**Uncharacterized protein (PF3D7_1367400), Plasmodium falciparum**

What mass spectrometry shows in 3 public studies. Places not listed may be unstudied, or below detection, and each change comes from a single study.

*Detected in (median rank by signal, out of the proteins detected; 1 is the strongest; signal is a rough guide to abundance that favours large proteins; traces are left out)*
- gametocytes [#1300 of 4300 (1 study)]
- asexual blood stage (Plasmodium falciparum with Homo sapiens) [#2700 of 5900 (1 study)]
- cultured cells [#2200 of 3800 (2 studies, 1700 to 2800)]